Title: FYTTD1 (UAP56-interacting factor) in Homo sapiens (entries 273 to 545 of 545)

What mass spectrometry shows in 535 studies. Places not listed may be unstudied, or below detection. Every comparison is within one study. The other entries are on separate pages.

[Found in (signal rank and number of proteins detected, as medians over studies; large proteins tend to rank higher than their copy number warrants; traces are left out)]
CD8+ CAR-T cells  rank 4000 of 6400 (1 study)
HEL cells  rank 3700 of 5500 (1 study)
GAMG cells  rank 4000 of 6600 (1 study)
1BR3-hTERT cells  rank 4300 of 7400 (1 study)
myocardium  rank 3900 of 6000 (1 study)
CD34+ hematopoietic stem/progenitor cells  rank 4200 of 7000 (1 study)
midbrain organoids  rank 4000 of 6300 (1 study)
HepG2 cells  rank 4600 of 8200 (7 studies, 3600 to 5600)
HEK293 Flp-In cells  rank 4600 of 8400 (1 study)
MelJuSo cells  rank 4100 of 6700 (1 study)
pericytes (Homo sapiens with Severe acute respiratory syndrome coronavirus 2)  rank 4100 of 6500 (1 study)
K029A cells  rank 4000 of 6300 (1 study)
cancer cell lines  rank 4200 of 6900 (2 studies, 4000 to 4400)
giant cell tumor of bone cells  rank 4300 of 7000 (1 study)
pericytes (Homo sapiens with Human immunodeficiency virus 1 with Severe acute respiratory syndrome coronavirus 2)  rank 4100 of 6500 (1 study)
colorectal cancer organoids  rank 4000 of 6200 (1 study)
adrenal gland  rank 4300 of 6900 (2 studies, 4000 to 4500)
HUVEC-CS cells  rank 4000 of 5900 (1 study)
Caco-2 cells (Homo sapiens with Severe acute respiratory syndrome coronavirus 2)  rank 4400 of 7400 (1 study)
A549 cells (Homo sapiens with Influenza A virus)  rank 4800 of 8800 (2 studies, 4400 to 5300)
KM12SM cells  rank 4200 of 6700 (1 study)
renal proximal tubular epithelial cells  rank 4500 of 7500 (1 study)
hTERT RPE-1 cells  rank 4600 of 7800 (2 studies, 3800 to 5300)
renal proximal tubular epithelial cells (Homo sapiens with BK polyomavirus)  rank 4500 of 7500 (1 study)
SK-N-BE(2) cells (Homo sapiens with Human alphaherpesvirus 3)  rank 3900 of 5600 (1 study)
colon organoids  rank 4500 of 7500 (1 study)
DU145 cells  rank 4100 of 6200 (2 studies, 4100 to 4200)
jejunal enteroids  rank 4300 of 6700 (1 study)
Mast97 cells  rank 4900 of 8700 (1 study)
patient-derived tumoroids  rank 4300 of 6600 (1 study)
thoracic aorta  rank 4400 of 6800 (1 study)
osteosarcoma cells  rank 4500 of 7100 (1 study)
LPS141 cells  rank 4800 of 8200 (1 study)
VL-17A cells  rank 4200 of 6100 (1 study)
jejunal enterocytes  rank 4200 of 6200 (1 study)
enteroids  rank 4300 of 6300 (1 study)
A549 cells  rank 4700 of 7500 (10 studies, middle half 3900 to 4900)
head and neck squamous cell carcinoma tumor  rank 5200 of 9200 (1 study)
QBI-293 cells  rank 4500 of 7000 (1 study)
KBM-7 cells  rank 4700 of 7500 (1 study)
OVCAR-8 cells  rank 4300 of 6300 (2 studies, 4100 to 4500)
MM.1S cells  rank 4900 of 8300 (1 study)
H460 cells  rank 4400 of 6500 (1 study)
Flp-In 293 cells  rank 4800 of 7700 (1 study)
hippocampal graft (Homo sapiens with Mus musculus)  rank 4800 of 7600 (1 study)
jejunal mucosa  rank 4400 of 6400 (1 study)
EBC-1 cells  rank 4600 of 7100 (1 study)
lung tumor  rank 4500 of 6800 (2 studies, 4300 to 4800)
urothelial cells (Homo sapiens with BK polyomavirus)  rank 4800 of 7500 (1 study)
A2780 cells  rank 4800 of 7600 (2 studies, 4700 to 5000)
SK-MEL-2 cells  rank 4500 of 6600 (1 study)
urothelial cells  rank 4900 of 7500 (1 study)
Huh7 cells (Homo sapiens with Severe acute respiratory syndrome coronavirus 2)  rank 4900 of 7600 (1 study)
KM12C cells  rank 4700 of 6800 (1 study)
SW1990 cells  rank 4800 of 7000 (1 study)
293T cells  rank 5100 of 7600 (1 study)
THP-1 macrophages (Homo sapiens with Vaccinia virus)  rank 5000 of 7200 (1 study)
293T cells (Homo sapiens with Severe acute respiratory syndrome coronavirus 2)  rank 5100 of 7600 (1 study)
LP-1 cells  rank 5500 of 8100 (1 study)

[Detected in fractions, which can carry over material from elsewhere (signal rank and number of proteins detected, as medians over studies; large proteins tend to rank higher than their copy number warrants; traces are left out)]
SU-DHL-5 cells, chromatin  rank 280 of 3400 (1 study)
glioblastoma cells, mitochondria-associated membranes  rank 570 of 7500 (1 study)
RPE1 cells, chromatin  rank 680 of 4600 (1 study)
foreskin fibroblasts, nucleus  rank 820 of 4500 (1 study)
HEK293 cells, polysome fractions 11-20  rank 610 of 2300 (1 study)
IMR-90 cells, insoluble fraction  rank 1100 of 7300 (1 study)
U2OS cells, chromatin  rank 900 of 4400 (2 studies, 740 to 1100)
HEK293F cells, nucleus  rank 990 of 5100 (1 study)
fibroblasts, nucleus  rank 1600 of 6600 (1 study)
engineered vascular tissue, ECM-enriched extract (guanidine)  rank 1800 of 7800 (1 study)
fibroblasts, nucleus (Homo sapiens with Murine respirovirus)  rank 1700 of 6600 (1 study)
angular gyrus, sarkosyl-insoluble fraction  rank 2000 of 7500 (1 study)

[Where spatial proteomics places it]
nucleus  U2OS cells, NCI-H1975 cells, NCI-H2009 cells, NCI-H727 cells, Flp-In 293 cells, HEK293 cells, SGBS preadipocytes, iNeurons
nucleus, including nucleolus  HCC827 cells, MCF7 cells, NCI-H322 cells, U251 cells

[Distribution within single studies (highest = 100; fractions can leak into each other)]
endometrium cancer cell lines 100, ovary cancer cell lines 78, upper aerodigestive tract cancer cell lines 78, esophagus cancer cell lines 74, down to autonomic ganglia cancer cell lines 32
HCC70 cells 100, HCC1187 cells 96, HCC1937 cells 89, BT-549 cells 65, down to HCC1569 cells 37
HCC1937 cells 100, MDA-MB-453 cells 97, SUM185PE cells 81, BT-549 cells 71, down to HCC2157 cells 39
foreskin fibroblasts 100, embryoid bodies 84, induced pluripotent stem cells 41
RKO cells 100, induced pluripotent stem cells 9, HT-29 cells 3
RS4;11 cells cell surface 100, EBV B lymphoblastoid cells cell surface 68, BEL-1 cells cell surface 61, BV-173 cells cell surface 58, down to SUP-B15 cells cell surface 37
HEL92.1.7 cells 100, PL-21 cells 96, UT-7 cells 73, SD-1 cells 68, down to Kasumi-1 cells 17
Kasumi-9 cells 100, MHH-CALL-2 cells 100, NALM-16 cells 100, COG-LL-402h cells 96, down to MOLT-17 cells 41
KYSE-270 cells 100, COR-L24 cells 46, TT cells 45, SU.86.86 cells 23
Jurkat cells 100, CAL-33 cells 70, SK-N-AS cells 45, HEK293T cells 33
RPE1 cells 100, U2OS cells 79, HEK293T cells 66, HCT116 cells 51
SNU-182 cells 100, SNU-387 cells 97, PH5CH hepatocytes 81, PLC/PRF/5 cells 53, down to HuH-6 cells 20
BLM cells 100, K562 cells 79, A431 cells 63, SK-MEL-147 cells 57, down to NCI-H2030 cells 13
PH5CM-LTb1 cells 100, SNU-182 cells 93, SNU-387 cells 89, PH5CH-LTm cells 84, down to Huh-6 cells 19
fractions of neural stem cells: nucleus 100, whole 28, cytosol 15
MOLM-16 cells 100, NOMO-1 cells 81, K562 cells 50

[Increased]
6 Gy irradiation (48 h) vs untreated, in PBRM1 knockout cells — human 1BR3-hTERT immortalized fibroblasts — 1.6x (n=2)
IFN-beta deltaS13 10x vs mock — human A549 lung epithelial cells carrying an ISG15-promoter Renilla reporter (AIR cells) — 2.6x (n=3)
24 h after induction vs uninduced, both DMSO vehicle — chromatin fraction of human BLaER1 cells — 2.6x (n=3)
interferon gamma vs untreated — cultured human brain endothelial cells — 1.6x (n=3)
tazemetostat vs DMSO, wild-type HIV-1 infection — human CD4+ T cells infected in vitro with wild-type HIV-1 — 1.6x (n=6)
day 25 vs day 0 of differentiation — human cerebral organoids derived from stem cells — 2.4x (n=4)
cortical organoids (IDMA medium) vs undifferentiated iPSCs — 10-week cortical organoids differentiated from human induced pluripotent stem cells vs human induced pluripotent stem cells (UCLiOO017-A-1 line) — 1.7x (n=3)
cortical organoids (BrainPhys medium) vs undifferentiated iPSCs — 10-week cortical organoids differentiated from human induced pluripotent stem cells vs human induced pluripotent stem cells (UCLiOO017-A-1 line) — 1.8x (n=3)
WEHI-092 (10 µM, 6 h) vs DMSO — human DLD-1 colorectal cancer cells — 1.9x (n=5)
WEHI-092 (6 h) vs DMSO — human DLD-1 colorectal adenocarcinoma cells — 1.9x (n=5)
embryoid bodies vs iPSCs — embryoid bodies differentiated from human hi12 iPSCs vs human hi12 induced pluripotent stem cells — 2x (n=3)
embryoid body differentiation vs undifferentiated stem cells — embryoid bodies differentiated from human H9 embryonic stem cells vs human H9 embryonic stem cells — 1.6x (n=3)
embryoid body differentiation vs undifferentiated stem cells — embryoid bodies differentiated from human HS980 embryonic stem cells vs human HS980 embryonic stem cells — 1.6x (n=3)
STIL vs FOXJ1-negative epithelium — laser-microdissected epithelial cells from human fallopian tube lesions and high-grade serous carcinoma — 1.6x (n=8)
invasive carcinoma vs FOXJ1-negative epithelium — laser-microdissected epithelial cells from human fallopian tube lesions and high-grade serous carcinoma — 1.7x (n=6)
gefitinib-resistant HCC827/GR vs parental HCC827 — human HCC827 lung adenocarcinoma cells — 1.6x (n=3)
MRPS31 knockout vs wild type — human HEK293 cells — quantified only in mS31 knockout (n=4)
MLN4924 (2 µM, 24 h) vs DMSO — human HEK293T cells — 2.2x (n=3)
cPDS vs untreated — human HEK293T cells — 1.6x (n=5)
cysteine-free medium vs complete medium (24 h) — human HEK293T cells — 2.1x (n=4)
MLN4924 vs DMSO in complete medium — human HEK293T cells — 2.8x (n=4)
MLN4924 vs DMSO in cysteine-free medium — human HEK293T cells — 1.8x (n=4)
MG132 (from 2 h after infection) vs no MG132, in vaccinia virus infection at 12 h — human HFFF-TERT fibroblasts — 1.4x (n=3)
narciclasine (24 h) vs DMSO — human HMC3 microglial cells — 1.7x (n=3)
25 µM mitragynine (24 h) vs DMSO vehicle — human HT-29 colorectal adenocarcinoma cells — 1.5x (n=5)
50 µM mitragynine (24 h) vs DMSO vehicle — human HT-29 colorectal adenocarcinoma cells — 3.1x (n=5)
10 µM DUBTAC A1 (48 h) vs DMSO — human Huh7 cells — 1.6x (n=3)
DMAG-17 (3 days) vs untreated — proliferative early-passage human IMR90 lung fibroblasts — 1.7x (n=3)
induced hepatocytes vs iPSCs, both control — induced hepatocytes differentiated from human iPSCs in culture vs human induced pluripotent stem cells — 1.7x (n=5)
Ngn2-induced neurons (18 days) vs hiPSCs — human hiPSC-derived Ngn2-induced neurons vs human hiPSCs — 3.1x (n=2)
day 7 of neuronal induction vs undifferentiated iPSCs — human iPSC-derived cells carrying doxycycline-inducible NGN2, cultured feeder-free — 2.2x (n=3)
day 14 of neuronal induction vs undifferentiated iPSCs — human iPSC-derived cells carrying doxycycline-inducible NGN2, cultured feeder-free — 2x (n=3)
day 17 of differentiation vs day 0 — human induced pluripotent stem cells differentiated into keratinocytes in culture — 1.7x (n=5)
day 3 of neuronal differentiation vs undifferentiated iPSCs — human KOLF2.1J iPSCs differentiated into neurons in culture — 3.7x (n=5)
day 7 of neuronal differentiation vs undifferentiated iPSCs — human KOLF2.1J iPSCs differentiated into neurons in culture — 8.3x (n=5)
day 10 of neuronal differentiation vs undifferentiated iPSCs — human KOLF2.1J iPSCs differentiated into neurons in culture — 6.2x (n=5)
day 14 of neuronal differentiation vs undifferentiated iPSCs — human KOLF2.1J iPSCs differentiated into neurons in culture — 5.8x (n=5); this study has 2 more such comparisons
day 3 vs day 0 of doxycycline-induced NGN3 differentiation — human NGN3-inducible iPSC-derived neurons (NGN3m line) differentiated in culture — 2.2x (n=3)
day 5 vs day 0 of doxycycline-induced NGN3 differentiation — human NGN3-inducible iPSC-derived neurons (NGN3m line) differentiated in culture — 6.7x (n=3)
day 5 vs day 3 of doxycycline-induced NGN3 differentiation — human NGN3-inducible iPSC-derived neurons (NGN3m line) differentiated in culture — 2.8x (n=3)
day 7 of differentiation vs day 0 iPSCs — human Ff-I01 iPSCs differentiated into hepatocyte-like cells in 2D culture — 1.5x (n=3)
day 9 of differentiation vs day 0 iPSCs — human Ff-I01 iPSCs differentiated into hepatocyte-like cells in 2D culture — 2x (n=3)
day 11 of differentiation vs day 0 iPSCs — human Ff-I01 iPSCs differentiated into hepatocyte-like cells in 2D culture — 2.5x (n=3)
day 13 of differentiation vs day 0 iPSCs — human Ff-I01 iPSCs differentiated into hepatocyte-like cells in 2D culture — 1.8x (n=3)
erdafitinib-resistant vs parental — human JMSU1 bladder cancer cells — 1.7x (n=3)
differentiation day 3 (72 h) vs proliferating myoblasts (day -1) — immortalized human KM155C25 skeletal muscle satellite cells — 1.5x (n=3)
differentiation day 4 (96 h) vs proliferating myoblasts (day -1) — immortalized human KM155C25 skeletal muscle satellite cells — 1.8x (n=3)
day 15 of differentiation vs day 0, wild type — human LUHMES cells differentiated towards neurons in culture — 3.7x (n=3)
human plasma-like medium vs conventional DMEM, both in 2D culture — human MCF-7 breast cancer cells — 1.7x (n=4)
long-term estrogen-deprived (LTED) vs parental, both serum-starved and unstimulated — human MCF7 breast cancer cells — 1.9x (n=3)
long-term estrogen-deprived (LTED) cells in their own estrogen-free medium vs parental cells in normal medium — human MCF7 breast cancer cells — 1.8x (n=3)
long-term estrogen deprivation vs parental regular medium — human MCF7 breast cancer cells — 1.7x (n=3)
WEHI-092 (10 µM, 24 h) vs DMSO — human MDA-MB-231 breast cancer cells — 1.6x (n=4)
formalin-fixed paraffin-embedded vs fresh frozen preservation — WHO grade I meningioma tumour tissue from patients — 2x (n=8)
pomalidomide (24 h) vs DMSO — human MM.1S multiple myeloma cells — 1.4x (n=2)
palbociclib (24 h) vs DMSO — human MM.1S multiple myeloma cells — 1.7x (n=2)
YKL-06-102 (24 h) vs DMSO — human MM.1S multiple myeloma cells — 1.8x (n=2)
IFN-γ (24 h) vs no IFN-γ, both with negative control siRNA — human NCI-H1944 lung adenocarcinoma cells — 1.3x (n=3)
IFN-γ (48 h) vs no IFN-γ, both with negative control siRNA — human NCI-H1944 lung adenocarcinoma cells — 1.4x (n=3)
IFN-γ (24 h) vs no IFN-γ, both with PTP4A1 siRNA — human NCI-H1944 lung adenocarcinoma cells — 1.4x (n=3)
IFN-γ (48 h) vs no IFN-γ, both with PTP4A1 siRNA — human NCI-H1944 lung adenocarcinoma cells — 1.6x (n=3)
PRLX-93936 (500 nM, 10 h) vs DMSO — human PANC-1 pancreatic cancer cells — 2.2x (n=3)
long-term zinc treatment vs untreated — human PC-3 prostate cancer cells — 2.2x (n=3)
day 3 vs day 0 of neuronal induction, 2D culture — human ReNcell neural stem cells differentiated into neurons — 1.9x (n=2)
day 8 vs day 0 of neuronal induction, 2D culture — human ReNcell neural stem cells differentiated into neurons — 2x (n=2)
day 18 vs day 0 of neuronal induction, 2D culture — human ReNcell neural stem cells differentiated into neurons — 1.6x (n=2)
differentiated vs undifferentiated, wild type — human SH-SY5Y neuroblastoma cells — 1.6x (n=3)
500 nM decitabine vs untreated — human SKOV3-IP1 ovarian cancer cells — 1.6x (n=3)
4 days vs 0 min of differentiation — human pluripotent stem cells differentiating into cerebral organoids — 1.9x (n=4)
8 days vs 0 min of differentiation — human pluripotent stem cells differentiating into cerebral organoids — 2.3x (n=4)
2% DMSO vs N2B27 medium without DMSO — human naive pluripotent stem cells differentiated in 2D culture toward trophectoderm — 2.5x

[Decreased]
riboflavin-deficient vs 1 µM riboflavin medium, 144 h — human A375 melanoma cells — 1.9x (n=5)
EBV infection (4 days) vs uninfected — primary B cells isolated from human peripheral blood and cultured — 1.6x (n=3)
EBV infection (7 days) vs uninfected — primary B cells isolated from human peripheral blood and cultured — 1.7x (n=3)
EBV infection (14 days) vs uninfected — primary B cells isolated from human peripheral blood and cultured — 1.6x (n=3)
EBV infection (28 days) vs uninfected — primary B cells isolated from human peripheral blood and cultured — 1.9x (n=3)
ML-792 (SUMOi) vs DMSO, 24 h after induction — chromatin fraction of human BLaER1 cells — 3x (n=3)
prototypic OROV BeAn infection vs mock — brain organoids derived from human induced pluripotent stem cells — quantified only in Mock (n=3)
1% O2 vs 20% O2 for 7 days — primary human coronary artery endothelial cells cultured for 7 days — 1.5x (n=5)
BRG1 knockout after 8 months vs early time point — human HCT116 colorectal cancer cells — 1.4x (n=2)
CB039 (24 h) vs DMSO — human HCT-116 colon cancer cells — 2.4x (n=4)
auxin-induced UPF1 depletion (18 h) vs DMSO — human HCT116 cells with auxin-inducible degron-tagged UPF1 — 1.6x (n=5)
auxin-induced UPF1 depletion (24 h) vs DMSO — human HCT116 cells with auxin-inducible degron-tagged UPF1 — 1.7x (n=4)
14 days on 2D polystyrene vs day 0 — CD34-positive hematopoietic stem cells from mobilized peripheral blood of healthy donors, expanded in vitro — 2.3x (n=4)
14 days on 3D PDMS scaffolds vs day 0 — CD34-positive hematopoietic stem cells from mobilized peripheral blood of healthy donors, expanded in vitro — 2.5x (n=4)
acetaminophen vs DMSO vehicle — human HepG2 hepatoma cells — 2.9x (n=3)
ATG12 knockout vs wild type — human H9 embryonic stem cell-derived induced neurons at day 20 of differentiation — 1.3x (n=4)
day 1 vs day 0 of doxycycline-induced NGN3 differentiation — human NGN3-inducible iPSC-derived neurons (NGN3m line) differentiated in culture — 1.7x (n=3)
H1N1 (MOI 5, 48 h) vs mock infection — human iPSC-derived (KOLF2.1J) neurons differentiated for 21 days — 2.2x (n=3)
H1N1 (MOI 5, 5 days) vs mock infection — human iPSC-derived (KOLF2.1J) neurons differentiated for 21 days — 2.4x (n=3)
HSV-1 (MOI 0.1, 5 days) vs mock infection — human iPSC-derived (KOLF2.1J) neurons differentiated for 21 days — 3.5x (n=3)
HSV-1 (MOI 1, 5 days) vs mock infection — human iPSC-derived (KOLF2.1J) neurons differentiated for 21 days — 2.5x (n=3)
heat shock (0 h recovery) vs mock shock — NP-40-soluble proteins of human K562 cells — 1.4x (n=3)
imatinib vs untreated in K562 — human K562 chronic myeloid leukemia cells and their imatinib-resistant derivative ImR — 1.4x (n=4)
PUM2 siRNA vs non-targeting siRNA — human KGN granulosa tumor cells — 1.7x (n=3)
hypoxia (1% O2, 48 h) vs normoxia at day 20 — iPSC-derived kidney organoids at day 20 of differentiation — 1.6x (n=4)
LNCaP prostate cancer cells vs benign RWPE-1 cells, both in MEM — human LNCaP prostate cancer cells vs human RWPE-1 benign prostate epithelial cells — 1.7x (n=3)
compound T (48 h) vs DMSO — human LNCaP cells — 2.2x (n=3)
PROTAC 43 (100 nM, 5 h) vs DMSO — human MV4-11 leukemia cells — 2.8x (n=4)
PROTAC 5a1 plus PROTAC 43 (100 nM each, 5 h) vs DMSO — human MV4-11 leukemia cells — 3x (n=4)
PROTAC 43 pretreatment vs DMSO pretreatment, both followed by a1dj (10 nM, 2 h) — human MV4-11 leukemia cells — 2.6x (n=4)
PROTAC 5a1 plus PROTAC 43 pretreatment vs DMSO pretreatment, both followed by a1dj (10 nM, 2 h) — human MV4-11 leukemia cells — 2.8x (n=4)
wheldone (1 µM, 24 h) vs DMSO — human OV231 ovarian cancer cells — 1.5x (n=3)
day 59 duct-like organoids vs day 13 pancreatic progenitors — pancreatic cells differentiated in vitro from human embryonic stem cell line HUES8 — 1.9x (n=3)
5 uM brequinar (24 h) vs DMSO — human PaTu-8902 pancreatic cancer cells — 1.6x (n=3)
5 uM brequinar (24 h) vs DMSO — human PaTu-8988T pancreatic cancer cells — 1.9x (n=3)
compound T (48 h) vs DMSO — human PC3 cells — 2.9x (n=3)
hypoxia (1% O2, 24 h) vs normoxia (20% O2, 24 h) — primary proximal tubular epithelial cells cultured from human kidney — 1.5x (n=3)
STAU1 knockdown vs control — human RD embryonal rhabdomyosarcoma cells — 1.6x (n=3)
day 18 vs day 0 of neuronal induction, 3D culture — human ReNcell neural stem cells differentiated into neurons — 2.2x (n=2)
6 h recovery vs no recovery after 1.75 mM formaldehyde, wild type — DNA-cross-linked proteins purified (PxP) from human RPE1 cells — quantified only in WT 0 h (n=3)
MVA infection (4 h) vs mock-infected (4 h) — PMA-differentiated human THP-1 macrophages — 1.7x (n=2)
MVA infection (12 h) vs mock-infected (12 h) — PMA-differentiated human THP-1 macrophages — 1.9x (n=2)
MVA infection with cytosine arabinoside (12 h) vs mock-infected (12 h) — PMA-differentiated human THP-1 macrophages — 1.7x (n=2)
temozolomide for 21 days vs untreated — human U251 glioblastoma cells under continuous temozolomide treatment — 1.7x (n=5)

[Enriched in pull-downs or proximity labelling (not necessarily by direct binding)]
GFP-TAF2-IDR pull-down vs control pull-down — anti-GFP pull-downs from human cultured cells — 3.8x (n=4)
PHB2-BirA*-Flag pull-down vs BirA*-Flag alone — streptavidin pull-downs from human cultured cells expressing BirA*-Flag fusions — 3.5x (n=3)
SpCas9-Flag pull-down vs negative control pull-down — anti-FLAG pull-downs from human DU145 cells — 11x (n=3)
guanidine-extracted ECM-enriched fraction vs tissue lysis buffer soluble fraction — engineered vascular tissues (fibrin-based 3D hydrogels) from primary human aortic smooth muscle cells, deglycosylated — 17x (n=7)
EPHB6-BirA*-FLAG pull-down vs YFP-BirA*-FLAG control — streptavidin pull-downs from human Flp-In T-REx HEK293 cells expressing BirA* fusion proteins, treated with tetracycline and biotin — 7.4x (n=3)
organic solvent extraction followed by Ti4+-IMAC capture vs total cell lysate — human 293T cells — 23x (n=3)
BioID-Myc-EYA4 pull-down vs BioID-Myc alone — streptavidin pull-downs of biotinylated proteins from human HEK293T cells expressing BioID-Myc constructs — 12x (n=4)
induced MC089-FLAG pull-down vs empty vector pull-down — anti-FLAG pull-downs from human HEK293T cells — 3.6x (n=4)
EPHA2-BirA*-FLAG BioID vs YFP-BirA*-FLAG control — streptavidin pull-downs from human HEK293 T-REx cells expressing BirA*-FLAG fusions, induced with tetracycline and treated with biotin — 7.4x (n=3)
wild-type FUS-eGFP pull-down vs untargeted control pull-down — anti-GFP pull-downs from human iPSC-derived neurons — quantified only in FUS WT (n=3)
ERα-Flag BAR without doxycycline vs with doxycycline (ERα-Flag silenced) — anti-Flag BAR pull-downs from human MCF7-Tet-Off cells with inducible ERα-Flag — 3.9x (n=3)
SRSF7-GFP pull-down vs GFP alone, both with DMSO-free untreated cells — anti-GFP pull-downs from human MDA-MB-231 cells expressing SRSF7-GFP vs anti-GFP pull-downs from human MDA-MB-231 cells expressing GFP — quantified only in SRSF7-GFP DMSO (n=4)
CXXC1 pull-down vs IgG control — anti-IgG, anti-CXXC1 and anti-SETD1 immunoprecipitations from human multiple myeloma cells — quantified only in CXXC1 IP (n=4)
StcE E447D pull-down vs unenriched lysate — StcE E447D mucin pull-downs from human OVCAR-3 ovarian cancer cell lysate vs human OVCAR-3 ovarian cancer cell lysate — 14x (n=3)
HA-RPB3 pull-down vs untagged control pull-down — anti-HA pull-downs of the chromatin fraction from human U2OS SPT6-AID cells — 2.1x (n=3)
MCL1 pull-down vs control IgG, in control siRNA cells — immunoprecipitates from human U2OS cells — quantified only in MCL1 IP, control siRNA (n=3)
MCL1 pull-down vs control IgG, in HUWE1 siRNA cells — immunoprecipitates from human U2OS cells — quantified only in MCL1 IP, HUWE1 knockdown (n=3)
MXP probe pull-down vs DMSO beads — pull-downs from lysates of BRCA1-corrected human UWB1.289 ovarian cancer cells — quantified only in Corrected MXP (n=2)
MXP probe pull-down vs negative-control probe MXP-NC — pull-downs from lysates of BRCA1-corrected human UWB1.289 ovarian cancer cells — quantified only in Corrected MXP (n=2)

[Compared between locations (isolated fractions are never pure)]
nucleus vs cytosol, resting cells — Homo sapiens CD4+ T cells — 12x higher (n=3)
cortical plate vs ventricular zone — microdissected layers of human developing neocortex — 2.7x higher (n=4, technical repeats)
fibroblasts vs iPSCs — Homo sapiens — 2.5x higher (n=3)
foreskin fibroblasts vs HS980 embryonic stem cells — Homo sapiens — 1.5x higher (n=3)
nuclear vs cytoplasmic fraction, mock-infected — Homo sapiens foreskin fibroblasts — quantified only in Nucleus mock (n=3)
nuclear fraction vs cytoplasmic fraction — Homo sapiens HEK293F cells — quantified only in nucleus input (n=4)
HepG2 cells vs PH5CH hepatocytes — Homo sapiens — 3.4x lower (n=3)
neurites vs somata, wild-type ZNF804A — Homo sapiens iPSC-derived cortical neurons — 2.1x lower (n=5)
nucleus vs whole cell input — human neural stem cells — 3.3x higher (n=4)
nucleus vs cytosol — human neural stem cells — 6.3x higher (n=4)
hSYN1::dTomato+ neurons vs SOX2::EGFP+ progenitors at day 40 — Homo sapiens — 1.6x higher (n=3)
hSYN1::dTomato+ neurons vs SOX2::EGFP+ progenitors at day 60 — Homo sapiens — 1.3x higher (n=3)
hSYN1::dTomato+ neurons vs SOX2::EGFP+ progenitors at day 90 — Homo sapiens — 1.4x higher (n=3)
hSYN1::dTomato+ neurons vs SOX2::EGFP+ progenitors at day 120 — Homo sapiens — 1.4x higher (n=3)
RKO cells vs iPSCs — Homo sapiens — 11x higher (n=3)

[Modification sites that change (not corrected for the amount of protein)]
K179 acetylation (Q96QD9): MS-275 (3 µM, 24 h) vs untreated — human HAP1 cells — 1.5x higher (n=3)
K268 acetylation (Q96QD9): MS-275 (3 µM, 24 h) vs untreated — human HAP1 cells — 1.4x higher (n=3)
K268 acetylation (Q96QD9): HDAC3 knockout with catalytically inactive HDAC3 vs wild type — human HAP1 cells — 1.4x higher (n=3)
S118 phosphorylation (Q96QD9): 4 days vs 0 min of differentiation — human pluripotent stem cells differentiating into cerebral organoids — 1.8x higher (n=4)
S118 phosphorylation (Q96QD9): 8 days vs 0 min of differentiation — human pluripotent stem cells differentiating into cerebral organoids — 2x higher (n=4)
S118 phosphorylation (Q96QD9): LB-100 (4 µM, 12 h) vs untreated — human SW-480 colorectal adenocarcinoma cells — 1.6x higher (n=4)
S15 phosphorylation (Q96QD9): MRTX1257 (72 h) vs DMSO — human NCI-H358 lung cancer cells — 1.4x higher (n=4)
S15 phosphorylation (Q96QD9): 4 days vs 0 min of differentiation — human pluripotent stem cells differentiating into cerebral organoids — 1.9x higher (n=4)
S15 phosphorylation (Q96QD9): 8 days vs 0 min of differentiation — human pluripotent stem cells differentiating into cerebral organoids — 2.2x higher (n=4)
S16 phosphorylation (Q96QD9): hypoxia and glucose deprivation vs normoxia and glucose-replete — human 5637 bladder cancer cells — 2.5x lower (n=3)
S16 phosphorylation (Q96QD9): CT45 siRNA vs control siRNA, untreated — human 59M ovarian cancer cells — 1.9x lower (n=4)
S16 phosphorylation (Q96QD9): MRTX1257 (24 h) vs DMSO — human NCI-H358 lung cancer cells — 1.4x lower (n=4)
S16 phosphorylation (Q96QD9): Salmonella infection (30 min) vs uninfected — human HCT116 cells — 1.7x lower (n=3)
S16 phosphorylation (Q96QD9): Salmonella infection (2 h) vs uninfected — human HCT116 cells — 2.4x lower (n=3)
S16 phosphorylation (Q96QD9): 10% serum (10 min) vs untreated — human HepG2 cells — 1.8x lower (n=4)
S16 phosphorylation (Q96QD9): DYRK1B-SFB overexpression (doxycycline, 36 h) vs DYRK1B control line — human RPE1 epithelial cells — 1.5x higher (n=2)
S16 phosphorylation (Q96QD9): DYRK1A(WT)-SFB overexpression vs parental — human RPE-1 retinal pigment epithelial cells — 1.6x higher (n=4)
S16 phosphorylation (Q96QD9): kinase-dead DYRK1A(K188R)-SFB vs wild-type DYRK1A-SFB overexpression — human RPE-1 retinal pigment epithelial cells — 1.7x lower (n=4)
S16 phosphorylation (Q96QD9): 4 days vs 0 min of differentiation — human pluripotent stem cells differentiating into cerebral organoids — 2.1x higher (n=4)
S16 phosphorylation (Q96QD9): 8 days vs 0 min of differentiation — human pluripotent stem cells differentiating into cerebral organoids — 3.2x higher (n=4)
S16 phosphorylation (Q96QD9): LB-100 (4 µM, 12 h) vs untreated — human SW-480 colorectal adenocarcinoma cells — 1.7x lower (n=4)
S23 phosphorylation (Q96QD9): CT45 siRNA vs control siRNA, untreated — human 59M ovarian cancer cells — 3.3x lower (n=4)
S23 phosphorylation (Q96QD9): CT45 siRNA vs control siRNA, carboplatin — human 59M ovarian cancer cells — 3.2x lower (n=4)
S23 phosphorylation (Q96QD9): SARS-CoV-2 infection (24 h) vs mock — human A549-ACE2 cells — 2.8x lower (n=3)
S23 phosphorylation (Q96QD9): MRTX1257 (72 h) vs DMSO — human NCI-H358 lung cancer cells — 2.2x higher (n=4)
S23 phosphorylation (Q96QD9): vvDD-IL2 vaccinia virus infection vs mock — human PANC-1 pancreatic carcinoma cells — 1.6x higher (n=4)
S23 phosphorylation (Q96QD9): USP7 inhibitor (2 h) vs untreated — human retinal pigment epithelial cells — 1.4x lower (n=3)
S23 phosphorylation (Q96QD9): okadaic acid vs untreated — human retinal pigment epithelial cells — 1.5x lower (n=3)
S23 phosphorylation (Q96QD9): SCF (8 min) vs untreated — human skin-derived mast cells cultured from skin — 1.9x lower (n=3)
S23 phosphorylation (Q96QD9): SCF (30 min) vs untreated — human skin-derived mast cells cultured from skin — 3x lower (n=3)
S23 phosphorylation (Q96QD9): SCF (8 min) vs untreated — human skin-derived mast cells cultured from foreskin tissue — 1.9x lower (n=3)
S23 phosphorylation (Q96QD9): SCF (30 min) vs untreated — human skin-derived mast cells cultured from foreskin tissue — 3x lower (n=3)
S23 phosphorylation (Q96QD9): 4 days vs 0 min of differentiation — human pluripotent stem cells differentiating into cerebral organoids — 1.9x higher (n=4)
S23 phosphorylation (Q96QD9): 8 days vs 0 min of differentiation — human pluripotent stem cells differentiating into cerebral organoids — 2.1x higher (n=4)
S23 phosphorylation (Q96QD9): LB-100 (4 µM, 12 h) vs untreated — human SW-480 colorectal adenocarcinoma cells — 3.1x higher (n=4)